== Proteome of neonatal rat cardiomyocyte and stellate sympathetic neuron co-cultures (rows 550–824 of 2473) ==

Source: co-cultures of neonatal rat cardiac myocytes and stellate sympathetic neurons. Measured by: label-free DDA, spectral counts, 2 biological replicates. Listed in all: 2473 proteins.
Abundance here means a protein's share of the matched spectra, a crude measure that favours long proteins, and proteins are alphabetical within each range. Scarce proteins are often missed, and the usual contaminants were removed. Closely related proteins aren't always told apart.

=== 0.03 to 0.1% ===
Pyruvate kinase (A0ABK0LH17); Large ribosomal subunit protein eL28 (AABR07016623.1); ATP-binding cassette sub-family E member 1 (Abce1); Short-chain specific acyl-CoA dehydrogenase, mitochondrial (Acads); Acyl-CoA thioesterase 9 (Acot9); Alpha-centractin (Actr1a); Actin-related protein 2 (Actr2); AFG3 like matrix AAA peptidase subunit 2 (Afg3l2); N(4)-(Beta-N-acetylglucosaminyl)-L-asparaginase (Aga); Glycogen debranching enzyme (Agl); Adenylate kinase isoenzyme 1 (Ak1); Adenylate kinase 2, mitochondrial (Ak2); Aldo-keto reductase family 1 member A1 (Akr1a1).
Aldehyde dehydrogenase family 3 member A2 (Aldh3a2); Methylmalonate-semialdehyde/malonate-semialdehyde dehydrogenase [acylating], mitochondrial (Aldh6a1); 4-trimethylaminobutyraldehyde dehydrogenase (Aldh9a1); Annexin (Anxa11); Amine oxidase [copper-containing] 3 (Aoc3); AP-1 complex subunit gamma (Ap1g1); AP-2 complex subunit mu (Ap2m1); AP-3 complex subunit delta-1 (Ap3d1); DNA repair nuclease/redox regulator APEX1 (Apex1); ADP-ribosylation factor-like protein 8B (Arl8b); Actin-related protein 2/3 complex subunit 2 (Arpc2); Asparagine synthetase [glutamine-hydrolyzing] (Asns); Sodium/potassium-transporting ATPase subunit beta-1 (Atp1b1).
Plasma membrane calcium-transporting ATPase 1 (Atp2b1); Brain acid soluble protein 1 (Basp1); Basal cell adhesion molecule (Bcam); B-cell receptor-associated protein (Bcap31); Mitochondrial fission regulator 2 (Bclaf1); Basigin (Bsg); Multifunctional protein CAD (Cad); Calcium/calmodulin-dependent protein kinase type II subunit delta (Camk2d); Adenylyl cyclase-associated protein 2 (Cap2); Macrophage-capping protein (Capg); F-actin-capping protein subunit alpha-1 (Capza1); Caveolin-1 (Cav1); Caveolae-associated protein 3 (Cavin3).
Carbonyl reductase [NADPH] 1 (Cbr1); Cell cycle and apoptosis regulator 2 (Ccar2); Coiled-coil domain-containing protein 80 (Ccdc80); Platelet glycoprotein 4 (Cd36); Cell division control protein 42 homolog (Cdc42); Carboxylesterase 1D (Ces1d); Chromodomain-helicase-DNA-binding protein 4 (Chd4); Cytoskeleton-associated protein 5 (Ckap5); Chloride intracellular channel protein 1 (Clic1); Chloride intracellular channel protein 4 (Clic4); Cytosolic non-specific dipeptidase (Cndp2); Calponin-1 (Cnn1); Calponin-3 (Cnn3).
procollagen galactosyltransferase (Colgalt1); Carnitine O-palmitoyltransferase 1, liver isoform (Cpt1a); Cartilage associated protein (Crtap); Cold shock domain-containing protein E1 (Csde1); Casein kinase II subunit alpha (Csnk2a1); Src substrate cortactin (Cttn); N(G),N(G)-dimethylarginine dimethylaminohydrolase 1 (Ddah1); RNA helicase (Ddx17); Nucleolar RNA helicase 2 (Ddx21); 2,4-dienoyl-CoA reductase [(3E)-enoyl-CoA-producing], mitochondrial (Decr1); DnaJ homolog subfamily A member 2 (Dnaja2); DnaJ homolog subfamily B member 11 (Dnajb11); Destrin (Dstn).
Delta(3,5)-Delta(2,4)-dienoyl-CoA isomerase, mitochondrial (Ech1); Enoyl-CoA hydratase, mitochondrial (Echs1); Enoyl-CoA delta isomerase 1, mitochondrial (Eci1); Elongation factor 1-alpha 2 (Eef1a2); Eukaryotic translation initiation factor 2 subunit 2 (Eif2s2); Eukaryotic translation initiation factor 3 subunit D (Eif3d); Eukaryotic translation initiation factor 3 subunit E (Eif3e); Eukaryotic translation initiation factor 3 subunit H (Eif3h); Eukaryotic translation initiation factor 3 subunit M (Eif3m); Eukaryotic translation initiation factor 4 gamma 2 (Eif4g2); Eukaryotic translation initiation factor 5A-1 (Eif5a); Eukaryotic translation initiation factor 5B (Eif5b); ELAV-like protein 1 (Elavl1).
ER membrane protein complex subunit 1 (Emc1); Glutamyl aminopeptidase (Enpep); SEC24 homolog D, COPII coat complex component (ENSRNOG00000070921); Endoplasmic reticulum resident protein 29 (Erp29); Fatty acid-binding protein, heart (Fabp3); Protein FAM162A (Fam162a); Phenylalanine--tRNA ligase beta subunit (Farsb); rRNA 2'-O-methyltransferase fibrillarin (Fbl); Fibulin-1 (Fbln1); Four and a half LIM domains protein 1 (Fhl1); Four and a half LIM domains protein 2 (Fhl2); peptidylprolyl isomerase (Fkbp10); Flotillin-1 (Flot1).
Far upstream element-binding protein 1 (Fubp1); Tissue alpha-L-fucosidase (Fuca1); Ras GTPase-activating protein-binding protein 1 (G3bp1); Aldo-keto reductase family 1 member B10 (G3V786); N-acetylgalactosamine-6-sulfatase (Galns); Elongation factor G, mitochondrial (Gfm1); Glutamine--fructose-6-phosphate aminotransferase [isomerizing] 2 (Gfpt2); Glutaredoxin-3 (Glrx3); Glutaminase kidney isoform, mitochondrial (Gls); GMP synthase [glutamine-hydrolyzing] (Gmps); Guanine nucleotide-binding protein G(o) subunit alpha (Gnao1); Guanine nucleotide-binding protein G(I)/G(S)/G(T) subunit beta-2 (Gnb2); Histone H1.5 (H1-5).
Histone H3 (H3c13); Hydroxyacyl-coenzyme A dehydrogenase, mitochondrial (Hadh); Histidine--tRNA ligase, cytoplasmic (Hars1); Beta-hexosaminidase subunit beta (Hexb); Huntingtin interacting protein 1 (Hip1); Heme oxygenase 1 (Hmox1); Heterogeneous nuclear ribonucleoprotein D0 (Hnrnpd); Heterogeneous nuclear ribonucleoprotein F (Hnrnpf); Heterogeneous nuclear ribonucleoprotein L-like (Hnrnpll); Heterogeneous nuclear ribonucleoprotein Q (Hnrnpr); Heterogeneous nuclear ribonucleoprotein U-like protein 2 (Hnrnpul2); Hypoxanthine-guanine phosphoribosyltransferase (Hprt1); E3 ubiquitin-protein ligase HUWE1 (Huwe1).
Isocitrate dehydrogenase [NAD] subunit gamma 1, mitochondrial (Idh3g); Inosine-5'-monophosphate dehydrogenase 2 (Impdh2); Laminin subunit alpha-4 (Lama4); Lman2 protein (Lman2); Leucine-rich repeat-containing protein 59 (Lrrc59); Leukotriene A-4 hydrolase (Lta4h); Latent-transforming growth factor beta-binding protein 1 (Ltbp1); Microtubule-actin cross-linking factor 1 (Macf1); Alpha-mannosidase 2 (Man2a1); Mitogen-activated protein kinase 1 (Mapk1); Methylcrotonoyl-CoA carboxylase beta chain, mitochondrial (Mccc2); Malate dehydrogenase, cytoplasmic (Mdh1); Malectin (Mlec).
Myosin phosphatase Rho-interacting protein (Mprip); Macrophage mannose receptor 1 (Mrc1); C-type mannose receptor 2 (Mrc2); Cytochrome c oxidase subunit 2 (Mt-co2); Mitochondrial carrier 2 (Mtch2); Monofunctional C1-tetrahydrofolate synthase, mitochondrial (Mthfd1l); Myosin light polypeptide 6 (Myl6); Unconventional myosin-Id (Myo1d); Myozenin 2 (Predicted), isoform CRA_a (Myoz2); N(alpha)-acetyltransferase 15, NatA auxiliary subunit (Naa15); Nascent polypeptide associated complex subunit alpha (Naca); Alpha-N-acetylgalactosaminidase (Naga); Alpha-N-acetylglucosaminidase (Naglu).
Nck-associated protein 1 (Nckap1); NADH dehydrogenase [ubiquinone] 1 alpha subcomplex subunit 10, mitochondrial (Ndufa10); Nestin (Nes); Glioblastoma amplified sequence (Nipsnap2); Nucleolar protein 58 (Nop58); NAD(P)H dehydrogenase [quinone] 1 (Nqo1); Nebulin-related anchoring protein (Nrap); Vesicle-fusing ATPase (Nsf); Nuclear migration protein nudC (Nudc); Ubiquitin thioesterase OTUB1 (Otub1); Platelet-activating factor acetylhydrolase IB subunit alpha (Pafah1b1); Bifunctional phosphoribosylaminoimidazole carboxylase/phosphoribosylaminoimidazole succinocarboxamide synthetase (Paics); Palladin (Palld).
Parkinson disease protein 7 homolog (Park7); Alpha-parvin (Parva); Poly(rC) binding protein 1 (Pcbp1); Propionyl-CoA carboxylase alpha chain, mitochondrial (Pcca); Propionyl-CoA carboxylase beta chain, mitochondrial (Pccb); Phosphoenolpyruvate carboxykinase (Pck2); Procollagen C-endopeptidase enhancer 1 (Pcolce); Prenylcysteine oxidase 1 (Pcyox1); Platelet-derived growth factor receptor beta (Pdgfrb); PDZ and LIM domain protein 1 (Pdlim1); PDZ and LIM domain protein 7 (Pdlim7); ATP-dependent 6-phosphofructokinase, muscle type (Pfkm); Phosphoglucomutase 2 (Pgm2).
Phosphatidylinositol-binding clathrin assembly protein (Picalm); Protein O-glucosyltransferase 3 (Poglut3); Periostin (Postn); Peptidyl-prolyl cis-trans isomerase D (Ppid); Peroxiredoxin-2 (Prdx2); Thioredoxin-dependent peroxide reductase, mitochondrial (Prdx3); Peroxiredoxin-4 (Prdx4); Peroxiredoxin-5, mitochondrial (Prdx5); Prolargin (Prelp); cAMP-dependent protein kinase type I-alpha regulatory subunit (Prkar1a); cAMP-dependent protein kinase type II-alpha regulatory subunit (Prkar2a); cAMP-dependent protein kinase type II-beta regulatory subunit (Prkar2b); Pre-mRNA-processing factor 19 (Prpf19).
Proteasome subunit alpha type-3 (Psma3); Proteasome subunit alpha type-6 (Psma6); Proteasome subunit alpha type-7 (Psma7); 26S proteasome regulatory subunit 4 (Psmc1); 26S proteasome regulatory subunit 6A (Psmc3); 26S proteasome regulatory subunit 10B (Psmc6); 26S proteasome non-ATPase regulatory subunit 12 (Psmd12); 26S proteasome non-ATPase regulatory subunit 13 (Psmd13); Proteasome 26S subunit, non-ATPase 7 (Psmd7); Inactive tyrosine-protein kinase 7 (Ptk7); Ras-related protein Rab-11B (Rab11b); Ras-related protein Rab-2A (Rab2a); small monomeric GTPase (Rab5c).
Ras-related C3 botulinum toxin substrate 1 (Rac1); Ran GTPase-activating protein 1 (Rangap1); Ras-related protein Rap-1b (Rap1b); RCG19928 (rCG_19928); RCG57450 (rCG_57450); Reticulocalbin-2 (Rcn2); Radixin (Rdx); Receptor expression-enhancing protein 5 (Reep5); Myosin regulatory light chain RLC-A (Rlc-a); Ribonuclease inhibitor (Rnh1); Large ribosomal subunit protein uL16 (Rpl10); Large ribosomal subunit protein uL11 (Rpl12); Large ribosomal subunit protein uL13 (Rpl13a).
Large ribosomal subunit protein uL22 (Rpl17); Large ribosomal subunit protein eL20 (Rpl18a); Large ribosomal subunit protein eL19 (Rpl19); Large ribosomal subunit protein uL14 (Rpl23); Large ribosomal subunit protein eL24 (Rpl24); Large ribosomal subunit protein eL27 (Rpl27); Large ribosomal subunit protein uL2 (Rpl8); Large ribosomal subunit protein uL6 (Rpl9); Large ribosomal subunit protein uL10 (Rplp0); Small ribosomal subunit protein uS19 (Rps15); Small ribosomal subunit protein eS17 (Rps17); Small ribosomal subunit protein uS13 (Rps18); Small ribosomal subunit protein uS7 (Rps5).
Small ribosomal subunit protein eS6 (Rps6); Small ribosomal subunit protein eS8 (Rps8); RuvB-like helicase (Ruvbl2); Sorting and assembly machinery component 50 homolog (Samm50); Lysosome membrane protein 2 (Scarb2); Succinate dehydrogenase [ubiquinone] iron-sulfur subunit, mitochondrial (Sdhb); Methanethiol oxidase (Selenbp1); SERPINE1 mRNA-binding protein 1 (Serbp1); Serpin B6 (Serpinb6a); Splicing factor 3A subunit 1 (Sf3a1); Sideroflexin-3 (Sfxn3); Mitochondrial carnitine/acylcarnitine carrier protein (Slc25a20); Mitochondrial adenyl nucleotide antiporter SLC25A24 (Slc25a24).
Choline transporter-like protein 2 (Slc44a2); Sarcolemmal membrane-associated protein (Slmap); SWI/SNF related, matrix associated, actin dependent regulator of chromatin, subfamily c, member 2 (Smarcc2); Sulfide:quinone oxidoreductase, mitochondrial (Sqor); Signal recognition particle receptor subunit alpha (Srpra); Serine/arginine-rich splicing factor 1 (Srsf1); Hsc70-interacting protein (St13); Signal transducer and activator of transcription 3 (Stat3); Serine-threonine kinase receptor-associated protein (Strap); dolichyl-diphosphooligosaccharide--protein glycotransferase (Stt3b); Supervillin (Svil); Synaptopodin-2 (Synpo2); Transaldolase (Taldo1).
TAR DNA-binding protein 43 (Tardbp); Mitochondrial import inner membrane translocase subunit TIM44 (Timm44); Transmembrane 9 superfamily member 2 (Tm9sf2); Transmembrane emp24 domain-containing protein 2 (Tmed2); Transmembrane protein 43 (Tmem43); Troponin C, slow skeletal and cardiac muscles (Tnnc1); Troponin I, slow skeletal muscle (Tnni1); Troponin I, cardiac muscle (Tnni3); Transportin-1 (Tnpo1); Mitochondrial import receptor subunit TOM70 (Tomm70); DNA topoisomerase 2 (Top2b); Tropomyosin alpha-3 chain (Tpm3); Tripartite motif-containing protein 72 (Trim72).
UDP-N-acetylglucosamine pyrophosphorylase 1 (Uap1); SUMO-activating enzyme subunit 2 (Uba2); Protein unc-45 homolog B (Unc45b); Regulator of nonsense transcripts 1 (Upf1); Cytochrome b-c1 complex subunit 7 (Uqcrb); Cytochrome b-c1 complex subunit 8 (Uqcrq); ubiquitinyl hydrolase 1 (Usp9x); Utrophin (Utrn); Pantetheinase (Vnn1); Tryptophan--tRNA ligase, cytoplasmic (Wars1); Xanthine dehydrogenase/oxidase (Xdh); Xin actin-binding repeat containing 1 (Xirp1); Xaa-Pro aminopeptidase 1 (Xpnpep1).
Y-box-binding protein 1 (Ybx1); Zyxin (Zyx).